## 3-oxoacyl-[acyl-carrier-protein] reductase (fabG) in Roseburia intestinalis

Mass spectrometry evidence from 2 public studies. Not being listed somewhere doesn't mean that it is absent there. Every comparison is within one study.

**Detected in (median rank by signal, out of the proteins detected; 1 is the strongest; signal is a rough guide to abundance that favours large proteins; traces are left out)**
cultured cells: no. 420 of 1600 (2 studies, 180 to 650)

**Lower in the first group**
duloxetine vs DMSO control — Roseburia intestinalis cultures grown anaerobically in mGAM medium — 1.4-fold (n=3)
duloxetine plus isosteviol vs DMSO control — Roseburia intestinalis cultures grown anaerobically in mGAM medium — 1.9-fold (n=3)